**Apolipoprotein L 10A (Apol10a), Mus musculus [Q8CCA5]**

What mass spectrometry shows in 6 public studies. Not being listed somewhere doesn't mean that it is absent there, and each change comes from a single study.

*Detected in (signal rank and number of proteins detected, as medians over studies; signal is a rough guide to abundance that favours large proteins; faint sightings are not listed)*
ileum: no. 1400 of 6100 (1 study)
proximal colon: no. 1600 of 5900 (1 study)
small intestine epithelium: no. 1700 of 4900 (1 study)
intestine: no. 2300 of 8000 (1 study)
intestinal epithelial cells: no. 2600 of 7300 (1 study)
colon: no. 2600 of 7500 (1 study)
distal colon: no. 3800 of 6000 (1 study)

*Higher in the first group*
wild-type Citrobacter rodentium infection vs uninfected, in intestinal epithelial cells isolated from the colon of mice: 3× (n=2)